**Mus musculus Small ribosomal subunit protein uS10 (Rps20) (entries 1 to 291 of 583)**

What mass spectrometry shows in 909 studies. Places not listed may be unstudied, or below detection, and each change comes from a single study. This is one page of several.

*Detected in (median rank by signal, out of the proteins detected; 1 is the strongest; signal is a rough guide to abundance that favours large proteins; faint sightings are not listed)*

* pluripotent stem cells [rank 32 of 7000 (1 study)]
* CGR8 cells [rank 30 of 6000 (1 study)]
* small cell lung cancer cells [rank 37 of 5700 (1 study)]
* pancreatic cancer cells [rank 51 of 7100 (1 study)]
* hematopoietic progenitor cells [rank 50 of 6600 (1 study)]
* cultured microglia [rank 63 of 7000 (1 study)]
* GT1-7 cells [rank 47 of 3700 (1 study)]
* pancreatic epithelial cells [rank 62 of 5400 (1 study)]
* BV-2 cells [rank 66 of 6000 (5 studies, 48 to 230)]
* Hepa 1-6 cells [rank 68 of 6100 (2 studies, 17 to 120)]
* splenic marginal zone B cells [rank 65 of 4900 (1 study)]
* marginal zone B cells [rank 66 of 4900 (1 study)]
* Neuro-2a cells [rank 69 of 5200 (4 studies, 49 to 190)]
* lung adenocarcinoma cells [rank 72 of 5500 (1 study)]
* Hoxb8 progenitor cells [rank 68 of 4800 (1 study)]
* dorsal root ganglion [rank 93 of 7900 (3 studies, 89 to 690)]
* oocytes and preimplantation embryos [rank 54 of 2600 (1 study)]
* peritoneal macrophages [rank 93 of 6800 (1 study)]
* cardiac outflow tract [rank 90 of 6200 (1 study)]
* splenic red pulp macrophages [rank 95 of 6400 (1 study)]
* bone marrow inflammatory monocytes [rank 100 of 6700 (1 study)]
* Pfa1 cells [rank 80 of 4100 (1 study)]
* IMG microglial cells [rank 110 of 7700 (2 studies, 60 to 160)]
* tenocytes [rank 99 of 6200 (1 study)]
* MEF cells [rank 90 of 5100 (1 study)]
* forearm bone [rank 100 of 6400 (1 study)]
* pelvis [rank 100 of 6100 (1 study)]
* 3T3-L1 adipocytes [rank 72 of 3000 (1 study)]
* C2C12 cells [rank 110 of 6100 (2 studies, 72 to 140)]
* neural stem cells [rank 93 of 4000 (3 studies, 71 to 430)]
* forebrain excitatory neurons [rank 100 of 4700 (1 study)]
* calvaria [rank 110 of 4600 (1 study)]
* somites [rank 160 of 7500 (1 study)]
* leukemia stem cells [rank 150 of 6100 (2 studies, 25 to 270)]
* kidney glomerulus [rank 180 of 8800 (1 study)]
* MIN6 cells [rank 140 of 5600 (2 studies, 130 to 150)]
* paw skin [rank 160 of 6900 (2 studies, 76 to 240)]
* stomach [rank 170 of 7700 (3 studies, 110 to 1200)]
* anterior presomitic mesoderm [rank 170 of 7500 (1 study)]
* natural killer cells [rank 140 of 4600 (2 studies, 91 to 180)]
* head [rank 150 of 5800 (1 study)]
* colon (Mus musculus with Citrobacter rodentium) [rank 140 of 4700 (1 study)]
* alveolar macrophages [rank 130 of 4000 (1 study)]
* CD8+ T cells [rank 170 of 6500 (15 studies, middle half 110 to 280)]
* pancreas [rank 110 of 2700 (5 studies, 53 to 340)]
* embryonic fibroblasts [rank 150 of 4800 (26 studies, middle half 81 to 330)]
* posterior presomitic mesoderm [rank 190 of 7400 (1 study)]
* immortalized bone marrow-derived macrophages [rank 150 of 4400 (5 studies, 35 to 220)]
* immortalized macrophages [rank 130 of 3400 (2 studies, 45 to 210)]
* pancreatic cancer organoids [rank 160 of 5100 (1 study)]
* Pfa1 embryonic fibroblasts [rank 98 of 1900 (1 study)]
* liver-recruited macrophages [rank 150 of 4600 (1 study)]
* prostate [rank 130 of 3100 (2 studies, 90 to 170)]
* bone marrow [rank 120 of 2600 (5 studies, 88 to 530)]
* distal colon [rank 190 of 6000 (1 study)]
* Th2 cells [rank 210 of 7200 (2 studies, 180 to 250)]
* CLU177 cells [rank 160 of 4100 (1 study)]
* RAW264.7 cells [rank 160 of 3800 (6 studies, 73 to 280)]
* AML cells [rank 200 of 5600 (1 study)]
* calvarial osteoblasts [rank 180 of 4800 (1 study)]
* AML12 cells [rank 170 of 4100 (3 studies, 74 to 180)]
* Paneth cells (Mus musculus with Salmonella enterica) [rank 180 of 4600 (1 study)]
* Paneth cells [rank 180 of 4600 (1 study)]
* spinal cord macrophages [rank 240 of 8400 (1 study)]
* preCFU-E bone marrow progenitors [rank 180 of 4400 (1 study)]
* embryonic stem cells [rank 190 of 4900 (26 studies, middle half 84 to 290)]
* lineage-negative bone marrow cells [rank 170 of 4000 (1 study)]
* lung tumor-derived cells [rank 120 of 1800 (1 study)]
* mIMCD-3 cells [rank 200 of 5100 (2 studies, 93 to 300)]
* NIH-3T3 cells [rank 180 of 4100 (10 studies, middle half 150 to 290)]
* granulosa cells [rank 160 of 3200 (1 study)]
* intestinal epithelial cells [rank 240 of 7300 (1 study)]
* blood progenitor cells [rank 260 of 8300 (1 study)]
* BMA3.1A7 cells [rank 210 of 5500 (1 study)]
* activated T cells [rank 140 of 2300 (1 study)]
* muscle-tendon junction [rank 170 of 3400 (1 study)]
* mammary tumor cells [rank 150 of 2800 (2 studies, 110 to 190)]
* pre-B cells [rank 160 of 3000 (2 studies, 150 to 160)]
* thymus [rank 260 of 7800 (3 studies, 100 to 500)]
* γδT17 cells [rank 230 of 6100 (1 study)]
* blastocyst [rank 190 of 4200 (5 studies, 150 to 230)]
* C2C12 myotubes [rank 180 of 3700 (4 studies, 6 to 200)]
* RIL-175 cells [rank 130 of 1900 (1 study)]
* preMegE bone marrow progenitors [rank 200 of 4200 (1 study)]
* cytotoxic T cells [rank 250 of 6600 (5 studies, 240 to 370)]
* proximal colon [rank 240 of 5900 (1 study)]
* intestinal juice [rank 59 of 360 (1 study)]
* spleen B cells [rank 240 of 5900 (2 studies, 220 to 260)]
* neuroblastoma tumor [rank 280 of 8200 (2 studies, 230 to 340)]
* primary myoblasts [rank 220 of 5000 (2 studies, 200 to 240)]
* Ba/F3 cells [rank 220 of 4900 (3 studies, 98 to 340)]
* macrophages [rank 230 of 5500 (2 studies, 110 to 360)]
* CD4+ T cells [rank 240 of 6100 (9 studies, middle half 150 to 460)]
* adipose tissue [rank 260 of 6500 (1 study)]
* embryonic cerebral cortex [rank 260 of 6200 (2 studies, 110 to 400)]
* small intestine [rank 230 of 5200 (3 studies, 200 to 1000)]
* bone marrow pro/pre-B cells [rank 210 of 4200 (1 study)]
* bEnd.3 cells [rank 240 of 5300 (2 studies, 230 to 250)]
* pancreatic islets [rank 260 of 5700 (6 studies, 84 to 940)]
* inhibitory forebrain neurons [rank 210 of 3800 (1 study)]
* Hoxb8-derived macrophages [rank 250 of 5100 (2 studies, 180 to 320)]
* primary neurons [rank 250 of 5000 (2 studies, 130 to 370)]
* retinal progenitor cells [rank 250 of 4700 (1 study)]
* MPC3 cells [rank 180 of 2500 (1 study)]
* T-cell blasts [rank 230 of 4100 (1 study)]
* ovary [rank 300 of 6900 (2 studies, 130 to 470)]
* hepatoma cells [rank 340 of 8600 (1 study)]
* abscess interface (Mus musculus with Staphylococcus aureus) [rank 170 of 2200 (1 study)]
* CT26 cells [rank 170 of 2100 (1 study)]
* femur [rank 230 of 3700 (2 studies, 94 to 360)]
* J774A.1 cells [rank 210 of 3200 (2 studies, 190 to 240)]
* thoracic aorta [rank 340 of 7900 (1 study)]
* spleen [rank 300 of 6100 (13 studies, middle half 260 to 380)]
* intestinal organoids [rank 260 of 4600 (3 studies, 240 to 300)]
* intestine [rank 310 of 6000 (4 studies, 120 to 1600)]
* gastruloids [rank 290 of 5000 (1 study)]
* skin [rank 210 of 2600 (4 studies, 75 to 330)]
* spermatogonia [rank 320 of 5900 (2 studies, 300 to 340)]
* osteoclasts [rank 250 of 3400 (1 study)]
* kidney abscess (Mus musculus with Staphylococcus aureus) [rank 200 of 2100 (1 study)]
* LM3 cells [rank 330 of 5800 (1 study)]
* spermatocytes [rank 370 of 7000 (1 study)]
* colon crypt stem cells [rank 180 of 1600 (1 study)]
* primary hepatocytes [rank 320 of 4900 (2 studies, 200 to 430)]
* mast cells [rank 370 of 6600 (1 study)]
* lens [rank 250 of 3100 (2 studies, 210 to 300)]
* peritoneal exudate cells [rank 320 of 4700 (1 study)]
* neocortex [rank 330 of 5100 (1 study)]
* hippocampal CA pyramidal cell layer [rank 280 of 3800 (1 study)]
* gonadal white adipocytes [rank 410 of 7600 (1 study)]
* E0771 cells [rank 360 of 6000 (1 study)]
* NCU10K cells [rank 280 of 3600 (1 study)]
* cornea [rank 150 of 1000 (2 studies, 140 to 160)]
* bone marrow-derived dendritic cells [rank 260 of 2900 (2 studies, 150 to 360)]
* colon secretory progenitor cells [rank 160 of 1100 (1 study)]
* cancer-associated fibroblasts [rank 360 of 5500 (1 study)]
* preosteoclasts [rank 360 of 5600 (1 study)]
* brainstem [rank 340 of 5000 (2 studies, 250 to 440)]
* Y1 cells [rank 290 of 3400 (1 study)]
* colon absorptive progenitor cells [rank 200 of 1600 (1 study)]
* muscle stem cells [rank 380 of 5900 (2 studies, 160 to 600)]
* cortical neurons [rank 350 of 4900 (9 studies, middle half 320 to 800)]
* iKras PDAC cells [rank 360 of 5100 (1 study)]
* microglia [rank 380 of 5600 (10 studies, middle half 300 to 570)]
* MutuDC cells [rank 410 of 6400 (1 study)]
* ileum [rank 200 of 1600 (3 studies, 180 to 270)]
* testis [rank 370 of 5200 (9 studies, middle half 230 to 690)]
* hippocampal neurons [rank 440 of 7300 (2 studies, 140 to 740)]
* renal proximal tubule cells [rank 240 of 2000 (1 study)]
* round spermatids [rank 410 of 6100 (2 studies, 330 to 490)]
* activated splenocytes [rank 390 of 5000 (1 study)]
* lung endothelial cells [rank 160 of 900 (1 study)]
* bone marrow-derived macrophages (Mus musculus with Mycobacterium avium) [rank 260 of 2100 (1 study)]
* small intestine epithelium [rank 370 of 4200 (2 studies, 310 to 440)]
* embryo [rank 420 of 5400 (2 studies, 140 to 710)]
* pericytes [rank 410 of 5000 (1 study)]
* suprachiasmatic nucleus [rank 230 of 1500 (1 study)]
* colon tuft cells [rank 170 of 830 (1 study)]
* KP-1 cells [rank 360 of 3600 (1 study)]
* blood myeloid cells [rank 460 of 6000 (1 study)]
* colon enterocytes [rank 230 of 1500 (1 study)]
* KPK cells [rank 360 of 3700 (1 study)]
* Hoxb8-derived neutrophils [rank 380 of 3900 (1 study)]
* liver sinusoidal endothelial cells [rank 490 of 6500 (1 study)]
* tail tendon [rank 290 of 2300 (1 study)]
* peritoneal mast cells [rank 420 of 4700 (1 study)]
* cornea (Mus musculus with Homo sapiens) [rank 180 of 830 (1 study)]
* morula [rank 310 of 2400 (4 studies, 210 to 560)]
* skeletal muscle endothelial cells [rank 180 of 810 (1 study)]
* kidney medullary cells [rank 410 of 4200 (1 study)]
* fetal liver HSPCs [rank 390 of 3800 (1 study)]
* bone marrow-derived macrophages [rank 380 of 3600 (13 studies, middle half 280 to 530)]
* bone marrow-derived dendritic cells (Mus musculus with Murine coronavirus) [rank 320 of 2600 (1 study)]
* LSK hematopoietic stem and progenitor cells [rank 250 of 1500 (1 study)]
* dentate gyrus granule cell layer [rank 400 of 3700 (1 study)]
* EpH4 cells [rank 280 of 1800 (1 study)]
* liver [rank 440 of 4500 (96 studies, middle half 300 to 810)]
* glomerulus [rank 420 of 4200 (5 studies, 32 to 550)]
* neural retina [rank 520 of 6200 (2 studies, 500 to 550)]
* reprogrammed hepatocytes [rank 410 of 3800 (1 study)]
* J774A.1 cells (Mus musculus with Mycobacterium smegmatis) [rank 140 of 430 (1 study)]
* C2C12 myoblasts [rank 280 of 1700 (1 study)]
* B cells [rank 520 of 6000 (3 studies, 310 to 1700)]
* cecal submucosal edema [rank 310 of 2100 (1 study)]
* hematopoietic stem cells [rank 480 of 4900 (2 studies, 320 to 640)]
* bone marrow monocytes [rank 450 of 4100 (1 study)]
* jejunum [rank 470 of 4500 (4 studies, 190 to 790)]
* olfactory bulb [rank 510 of 5200 (2 studies, 340 to 670)]
* mesangial cells [rank 420 of 3500 (1 study)]
* epididymal white adipose tissue [rank 490 of 4800 (5 studies, 390 to 2800)]
* blood basophils [rank 430 of 3700 (1 study)]
* RAW264.7 cells (Mus musculus with Streptococcus suis) [rank 380 of 2800 (1 study)]
* naive CD8+ T cells [rank 500 of 4700 (2 studies, 220 to 780)]
* soleus muscle [rank 470 of 4200 (7 studies, 390 to 1900)]
* hepatocytes [rank 460 of 3900 (5 studies, 110 to 1100)]
* lung [rank 520 of 5000 (21 studies, middle half 360 to 1200)]
* cultured hippocampal neurons [rank 490 of 4400 (1 study)]
* left atrium [rank 540 of 5300 (2 studies, 470 to 620)]
* kidney (Mus musculus with Mouse kidney parvovirus) [rank 340 of 2100 (1 study)]
* colon [rank 430 of 3300 (12 studies, middle half 190 to 560)]
* cortical cultures [rank 390 of 2700 (2 studies, 190 to 590)]
* cerebellum [rank 470 of 3600 (11 studies, middle half 290 to 730)]
* mini-oocytes [rank 600 of 6000 (1 study)]
* bone marrow neutrophils [rank 490 of 4000 (3 studies, 350 to 1000)]
* Hoxb8-FL cells [rank 400 of 2600 (1 study)]
* subcutaneous adipose tissue [rank 620 of 6200 (2 studies, 200 to 1000)]
* glomerular endothelial cells [rank 500 of 4000 (1 study)]
* circle of Willis [rank 500 of 4000 (1 study)]
* subcutaneous white adipose tissue [rank 620 of 6100 (3 studies, 440 to 1600)]
* tibialis anterior muscle [rank 350 of 2000 (3 studies, 180 to 490)]
* cortical GFP-negative cells [rank 500 of 3900 (2 studies, 500 to 510)]
* right ventricle [rank 560 of 4800 (4 studies, 490 to 710)]
* lymph node fibroblastic reticular cells [rank 420 of 2800 (1 study)]
* trachea [rank 290 of 1300 (1 study)]
* ileum (Mus musculus with Schistosoma mansoni) [rank 260 of 1100 (1 study)]
* right atrium [rank 610 of 5500 (2 studies, 560 to 670)]
* visceral adipose tissue [rank 660 of 6300 (2 studies, 180 to 1100)]
* kidney tubules [rank 650 of 6100 (2 studies, 620 to 680)]
* superior mesenteric artery [rank 420 of 2400 (1 study)]
* neural progenitor cells [rank 410 of 2400 (3 studies, 260 to 420)]
* heart endothelial cells [rank 240 of 820 (1 study)]
* left ventricle [rank 580 of 4600 (7 studies, 250 to 730)]
* monocytic MDSCs [rank 370 of 1900 (1 study)]
* late 1-cell embryo [rank 620 of 5200 (2 studies, 620 to 630)]
* middle cerebral artery [rank 280 of 1100 (1 study)]
* MC3T3 cells [rank 190 of 480 (1 study)]
* frontal cortex [rank 570 of 4200 (3 studies, 380 to 670)]
* mixed forebrain culture [rank 510 of 3300 (1 study)]
* colonic mucus [rank 350 of 1500 (1 study)]
* reticulocytes [rank 400 of 2000 (1 study)]
* cecum [rank 590 of 4200 (1 study)]
* lung tumor [rank 650 of 5000 (2 studies, 360 to 940)]
* retina [rank 620 of 4400 (13 studies, middle half 540 to 1300)]
* gastrocnemius muscle [rank 510 of 3100 (6 studies, 180 to 940)]
* brown adipose tissue [rank 610 of 4300 (11 studies, middle half 440 to 840)]
* intestinal crypts [rank 570 of 3800 (2 studies, 120 to 1000)]
* skeletal muscle [rank 540 of 3200 (17 studies, middle half 340 to 880)]
* brain endothelial cells [rank 580 of 3700 (6 studies, 230 to 760)]
* MII oocytes [rank 680 of 5200 (3 studies, 610 to 720)]
* pulmonary artery smooth muscle cells [rank 450 of 2200 (1 study)]
* aorta [rank 580 of 3600 (5 studies, 310 to 980)]
* metaphase II oocytes [rank 390 of 1600 (1 study)]
* astrocytes [rank 800 of 6800 (2 studies, 340 to 1300)]
* induced regulatory T cells [rank 600 of 3800 (1 study)]
* PMJ2-R cells [rank 190 of 370 (1 study)]
* oocytes [rank 440 of 2000 (8 studies, middle half 290 to 670)]
* extensor digitorum longus muscle [rank 570 of 3400 (2 studies, 350 to 790)]
* germinal vesicle oocytes [rank 600 of 3800 (2 studies, 390 to 820)]
* splenic CD4+ T cells [rank 400 of 1700 (1 study)]
* colon epithelial cells [rank 680 of 4700 (5 studies, 280 to 1500)]
* kidney [rank 720 of 5100 (27 studies, middle half 490 to 1000)]
* spinal cord stem cell cultures [rank 700 of 4900 (1 study)]
* TtT/GF cells [rank 450 of 2000 (1 study)]
* back skin [rank 610 of 3600 (1 study)]
* spinal cord [rank 600 of 3300 (5 studies, 300 to 940)]
* fibroblasts [rank 840 of 6400 (2 studies, 290 to 1400)]
* Purkinje cells [rank 540 of 2600 (1 study)]
* cortical projection neurons [rank 400 of 1400 (1 study)]
* activated B cells [rank 940 of 7800 (2 studies, 200 to 1700)]
* cerebral cortex [rank 720 of 4500 (15 studies, middle half 440 to 1400)]
* lung neutrophils [rank 700 of 4000 (2 studies, 580 to 830)]
* tendon [rank 610 of 3000 (2 studies, 230 to 990)]
* cortical cultures (Mus musculus with Human alphaherpesvirus 1) [rank 720 of 4100 (1 study)]
* triceps brachii muscle [rank 500 of 2000 (1 study)]
* skin fibroblasts [rank 830 of 5400 (1 study)]
* forepaw [rank 660 of 3500 (1 study)]
* cone photoreceptors [rank 380 of 1100 (1 study)]
* peripheral nerve [rank 630 of 2900 (1 study)]
* large intestine [rank 1000 of 7300 (1 study)]
* intestinal dendritic cells [rank 280 of 580 (1 study)]
* sciatic nerve [rank 870 of 5500 (6 studies, 380 to 1600)]
* saliva [rank 620 of 2700 (1 study)]
* late 2-cell embryo [rank 860 of 5200 (2 studies, 770 to 950)]
* 8-cell embryo [rank 520 of 1900 (4 studies, 440 to 590)]
* ear dermis [rank 530 of 2000 (1 study)]
* T cells [rank 860 of 5100 (4 studies, 84 to 2000)]
* hippocampal graft (Homo sapiens with Mus musculus) [rank 1100 of 7600 (1 study)]
* heart left ventricle [rank 650 of 2900 (7 studies, 320 to 1500)]
* hypothalamus [rank 760 of 3900 (9 studies, middle half 620 to 1200)]
* B16-F10 cells [rank 1100 of 7400 (1 study)]
* hippocampal slice culture [rank 520 of 1800 (1 study)]
* dorsal root ganglion macrophages [rank 540 of 1900 (1 study)]
* heart [rank 740 of 3500 (34 studies, middle half 540 to 1100)]
* 1-cell embryo [rank 560 of 2000 (2 studies, 410 to 720)]
* heart infarct border zone [rank 680 of 2900 (1 study)]
* sublingual gland [rank 800 of 3900 (1 study)]
* full-grown oocytes [rank 730 of 3200 (2 studies, 650 to 800)]
* cochlea [rank 470 of 1300 (1 study)]
* quadriceps muscle [rank 730 of 3100 (3 studies, 450 to 860)]
* sperm [rank 870 of 4200 (3 studies, 770 to 1800)]
* skeletal muscle fibers [rank 520 of 1500 (3 studies, 400 to 520)]